# Mus musculus Lypla1 (Acyl-protein thioesterase 1) (entries 1 to 200 of 401)

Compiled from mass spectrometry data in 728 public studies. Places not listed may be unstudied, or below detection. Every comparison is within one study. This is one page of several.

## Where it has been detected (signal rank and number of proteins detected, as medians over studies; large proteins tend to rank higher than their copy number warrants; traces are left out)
- muscle-tendon junction — #270 of 3400 (1 study)
- kidney tubules — #370 of 6100 (2 studies, 320 to 420)
- pluripotent stem cells — #440 of 7000 (1 study)
- tendon — #420 of 3600 (1 study)
- jejunum — #520 of 5400 (3 studies, 470 to 620)
- left ventricle — #490 of 4700 (6 studies, 400 to 1500)
- rectus femoris muscle — #410 of 2700 (1 study)
- primary hepatocytes — #570 of 4900 (2 studies, 530 to 610)
- skeletal muscle — #460 of 3200 (17 studies, middle half 420 to 750)
- right ventricle — #580 of 4800 (4 studies, 420 to 840)
- brown adipose tissue — #530 of 3800 (12 studies, middle half 430 to 740)
- gastrocnemius muscle — #480 of 3100 (6 studies, 300 to 980)
- soleus muscle — #510 of 3500 (8 studies, middle half 440 to 640)
- extensor digitorum longus muscle — #510 of 3400 (2 studies, 460 to 570)
- subcutaneous white adipose tissue — #700 of 6100 (3 studies, 500 to 900)
- gonadal adipose tissue — #740 of 6400 (1 study)
- adipose tissue — #750 of 6500 (1 study)
- marginal zone B cells — #650 of 4900 (1 study)
- splenic marginal zone B cells — #660 of 4900 (1 study)
- intestine — #730 of 6000 (4 studies, 440 to 880)
- kidney — #640 of 4600 (28 studies, middle half 430 to 870)
- liver — #650 of 4500 (95 studies, middle half 480 to 1000)
- microglia — #750 of 6000 (9 studies, middle half 690 to 1000)
- peritoneal macrophages — #810 of 6800 (1 study)
- pancreatic cancer cells — #830 of 7100 (1 study)
- kidney glomerulus — #940 of 8800 (1 study)
- quadriceps muscle — #560 of 3100 (3 studies, 280 to 700)
- kidney cortex — #420 of 1700 (1 study)
- subcutaneous adipose tissue — #850 of 6200 (2 studies, 560 to 1100)
- glomerulus — #710 of 4200 (5 studies, 450 to 2100)
- germinal vesicle oocytes — #670 of 3800 (2 studies, 670 to 680)
- hepatocytes — #810 of 5300 (4 studies, 370 to 1300)
- flexor digitorum brevis muscle — #460 of 1700 (1 study)
- prostate — #630 of 3100 (2 studies, 260 to 1000)
- Hoxb8-derived macrophages — #810 of 5100 (2 studies, 780 to 850)
- intestinal epithelial cells — #980 of 7300 (1 study)
- small intestine — #890 of 6000 (2 studies, 830 to 960)
- cecum — #750 of 4200 (1 study)
- epididymal white adipose tissue — #800 of 4800 (5 studies, 550 to 2200)
- Paneth cells — #800 of 4600 (1 study)
- renal proximal tubule cells — #540 of 2000 (1 study)
- splenic red pulp macrophages — #970 of 6400 (1 study)
- heart — #710 of 3400 (35 studies, middle half 530 to 940)
- large intestine — #1000 of 7300 (1 study)
- gonadal white adipocytes — #1100 of 7600 (1 study)
- gastruloids — #880 of 5000 (1 study)
- heart infarct border zone — #670 of 2900 (1 study)
- glomeruli — #1200 of 9700 (1 study)
- CD4+ T cells — #1000 of 6100 (9 studies, middle half 860 to 1800)
- cardiac outflow tract — #1000 of 6200 (1 study)
- bone marrow — #1100 of 7600 (2 studies, 880 to 1400)
- heart left ventricle — #700 of 2900 (7 studies, 490 to 3000)
- MII oocytes — #810 of 3800 (4 studies, 200 to 1200)
- MPC3 cells — #660 of 2500 (1 study)
- stomach — #1200 of 7700 (3 studies, 650 to 1300)
- pancreas — #1100 of 7000 (3 studies, 860 to 1200)
- Paneth cells (Mus musculus with Salmonella enterica) — #910 of 4600 (1 study)
- brain endothelial cells — #950 of 4900 (4 studies, 630 to 1100)
- ileum (Mus musculus with Schistosoma mansoni) — #440 of 1100 (1 study)
- fetal liver HSPCs — #780 of 3300 (1 study)
- thymus — #1200 of 7800 (3 studies, 1100 to 1200)
- visceral adipose tissue — #1100 of 6300 (2 studies)
- astrocytes — #1200 of 6800 (2 studies, 970 to 1400)
- spinal cord stem cell cultures — #1300 of 7700 (1 study)
- late 2-cell embryo — #1000 of 5200 (2 studies, 850 to 1200)
- neural retina — #1100 of 6200 (2 studies, 870 to 1400)
- triceps brachii muscle — #650 of 2000 (1 study)
- CD8+ T cells — #1200 of 6500 (13 studies, middle half 1000 to 1900)
- peritoneal mast cells — #1000 of 4700 (1 study)
- aorta — #890 of 3600 (5 studies, 840 to 1100)
- bone marrow neutrophils — #920 of 3700 (2 studies, 710 to 1100)
- forearm bone — #1200 of 6400 (1 study)
- colon — #880 of 3300 (12 studies, middle half 670 to 1100)
- skin — #1100 of 5400 (2 studies, 950 to 1300)
- morula — #750 of 2400 (4 studies, 450 to 1200)
- 4-cell embryo — #920 of 3600 (2 studies, 730 to 1100)
- hepatoma cells — #1400 of 8600 (1 study)
- retina — #1000 of 4500 (12 studies, middle half 920 to 1300)
- 1-cell embryo — #700 of 2000 (2 studies, 650 to 750)
- tear fluid — #560 of 1300 (2 studies, 520 to 600)
- Hoxb8 progenitor cells — #1100 of 4800 (1 study)
- circle of Willis — #990 of 4000 (1 study)
- spleen — #1200 of 6100 (13 studies, middle half 1100 to 1700)
- AML12 cells — #1000 of 4100 (3 studies, 970 to 1300)
- tibialis anterior muscle — #700 of 1900 (4 studies, 430 to 1000)
- AML cells — #1200 of 5600 (1 study)
- spleen T cells — #930 of 3300 (1 study)
- testis — #1200 of 5500 (8 studies, middle half 1200 to 1500)
- ileum — #980 of 3600 (2 studies, 460 to 1500)
- embryonic stem cells — #1200 of 4900 (26 studies, middle half 840 to 1500)
- activated splenocytes — #1200 of 5000 (1 study)
- 2-cell embryo — #720 of 1800 (2 studies, 700 to 730)
- intestinal organoids — #1100 of 4600 (3 studies, 770 to 1700)
- iKras PDAC cells — #1200 of 5100 (1 study)
- late 1-cell embryo — #1200 of 5200 (2 studies, 1100 to 1300)
- metaphase II oocytes — #690 of 1600 (1 study)
- cone photoreceptors — #570 of 1100 (1 study)
- NCU10K cells — #1000 of 3600 (1 study)
- urine — #770 of 2000 (1 study)
- bEnd.3 cells — #1300 of 5300 (2 studies, 670 to 1900)
- NSC-34 cells — #1400 of 6300 (1 study)
- CGR8 cells — #1400 of 6000 (1 study)
- cortex — #1100 of 4200 (3 studies, 960 to 1500)
- hypothalamus — #1400 of 6000 (7 studies, 500 to 2400)
- neuroblastoma tumor — #1600 of 8200 (2 studies, 850 to 2400)
- ovary — #1500 of 6900 (2 studies, 1400 to 1600)
- bone marrow pro/pre-B cells — #1200 of 4200 (1 study)
- lung — #1400 of 5700 (19 studies, middle half 1100 to 1900)
- primary myoblasts — #1300 of 5000 (2 studies, 1000 to 1500)
- colon epithelium (Mus musculus with Citrobacter rodentium) — #1400 of 6300 (1 study)
- synovial fluid — #800 of 2000 (1 study)
- saliva — #950 of 2700 (1 study)
- peripheral nerve — #990 of 2900 (1 study)
- pelvis — #1400 of 6100 (1 study)
- blastocyst — #1200 of 4300 (4 studies, 910 to 1700)
- cornea — #550 of 880 (1 study)
- cerebellum — #1400 of 6000 (7 studies, 850 to 2400)
- BMA3.1A7 cells — #1400 of 5500 (1 study)
- activated B cells — #1700 of 7800 (2 studies, 1200 to 2100)
- C2C12 myotubes — #1200 of 3800 (3 studies, 1100 to 1300)
- bone marrow-derived macrophages — #1300 of 5100 (11 studies, middle half 1300 to 2100)
- neural progenitor cells — #1300 of 4600 (2 studies, 1000 to 1500)
- macrophages — #1400 of 5500 (2 studies, 1100 to 1700)
- embryo — #1400 of 5400 (2 studies, 760 to 2000)
- peritoneal exudate cells — #1300 of 4700 (1 study)
- diaphragm — #1500 of 6100 (1 study)
- B16-F10 cells — #1600 of 7400 (1 study)
- Hepa 1-6 cells — #1500 of 6100 (2 studies, 1100 to 1900)
- MIN6 cells — #1800 of 8300 (1 study)
- femur — #1500 of 6200 (1 study)
- neocortex — #1400 of 5100 (1 study)
- alveolar macrophages — #1200 of 4000 (1 study)
- oocytes — #1200 of 3600 (5 studies, 890 to 1500)
- pericytes — #1400 of 5000 (1 study)
- lens fiber cells — #950 of 2300 (1 study)
- nucleus accumbens — #1200 of 3600 (2 studies, 1100 to 1200)
- γδT17 cells — #1600 of 6100 (1 study)
- muscle — #1200 of 3500 (2 studies, 1000 to 1400)
- splenic CD4+ T cells — #820 of 1700 (1 study)
- colon (Mus musculus with Citrobacter rodentium) — #1400 of 4700 (1 study)
- mini-oocytes — #1600 of 6000 (1 study)
- 8-cell embryo — #990 of 2400 (3 studies, 660 to 1200)
- small intestine epithelium — #1300 of 4200 (2 studies, 490 to 2200)
- ventral tegmental area — #1200 of 3200 (1 study)
- Ba/F3 cells — #1400 of 4900 (3 studies, 1400 to 1600)
- RAW264.7 cells — #1500 of 5300 (3 studies, 1500 to 2000)
- midbrain — #1500 of 5100 (1 study)
- submandibular gland — #1300 of 3900 (1 study)
- ear dermis — #910 of 2000 (1 study)
- spinal cord — #1200 of 3400 (4 studies, 900 to 1700)
- fibroblasts — #1800 of 7900 (1 study)
- BV-2 cells — #1600 of 6100 (4 studies, 1400 to 3600)
- skin fibroblasts — #1500 of 5400 (1 study)
- LM3 cells — #1600 of 5800 (1 study)
- back skin dermis — #910 of 1900 (1 study)
- CT26 cells — #960 of 2100 (1 study)
- small cell lung cancer cells — #1600 of 5700 (1 study)
- oocytes and preimplantation embryos — #1100 of 2600 (1 study)
- calvaria — #1400 of 4600 (1 study)
- proximal colon — #1600 of 5900 (1 study)
- trachea — #760 of 1300 (1 study)
- paw skin — #1800 of 6900 (2 studies, 1700 to 1800)
- distal colon — #1700 of 6000 (1 study)
- bone marrow-derived dendritic cells (Mus musculus with Murine coronavirus) — #1100 of 2600 (1 study)
- GT1-7 cells — #1300 of 3700 (1 study)
- IMG microglial cells — #1900 of 7700 (2 studies, 1200 to 2600)
- pancreatic islets — #1600 of 5700 (4 studies, 940 to 3700)
- mammary tumor cells — #1100 of 2800 (2 studies, 1100 to 1200)
- hippocampal neurons — #1900 of 7300 (2 studies, 1200 to 2500)
- T cells — #1600 of 5100 (4 studies, 610 to 2100)
- preosteoclasts — #1600 of 5600 (1 study)
- Y1 cells — #1300 of 3400 (1 study)
- gastric epithelial cells — #1500 of 4400 (1 study)
- hematopoietic progenitor cells — #1800 of 6600 (1 study)
- bone marrow-derived macrophages (Mus musculus with Mycobacterium avium) — #1000 of 2100 (1 study)
- lymph node fibroblastic reticular cells — #1200 of 2800 (1 study)
- 3T3-L1 adipocytes — #1200 of 3000 (1 study)
- round spermatids — #1800 of 6100 (2 studies, 1400 to 2100)
- cochlea — #820 of 1300 (1 study)
- reprogrammed hepatocytes — #1400 of 3800 (1 study)
- cortical cultures — #1500 of 4200 (1 study)
- forepaw — #1400 of 3500 (1 study)
- naive CD4+ T cells — #1100 of 2300 (2 studies, 1000 to 1200)
- mast cells — #1900 of 6600 (1 study)
- muscle stem cells — #1800 of 5900 (2 studies, 1300 to 2300)
- sublingual gland — #1500 of 3900 (1 study)
- cardiomyocytes — #1000 of 1800 (3 studies, 530 to 1100)
- brain — #1800 of 5700 (34 studies, middle half 1400 to 2200)
- C2C12 cells — #2000 of 7200 (1 study)
- Neuro-2a cells — #2000 of 7200 (2 studies, 1400 to 2600)
- kidney (Mus musculus with Mouse kidney parvovirus) — #1100 of 2100 (1 study)
- sciatic nerve — #1800 of 5500 (6 studies, 1000 to 2000)
- blood progenitor cells — #2200 of 8300 (1 study)
- cortical cultures (Mus musculus with Human alphaherpesvirus 1) — #1500 of 4100 (1 study)
- mIMCD-3 cells — #1700 of 5100 (2 studies, 870 to 2600)
- skeletal muscle fibers — #1000 of 1800 (1 study)
- liver endothelial cells — #1600 of 4100 (1 study)
- corpus callosum — #1700 of 5100 (2 studies, 1700 to 1800)
- J774A.1 cells — #1900 of 5900 (1 study)
- right atrium — #1800 of 5500 (2 studies, 1400 to 2300)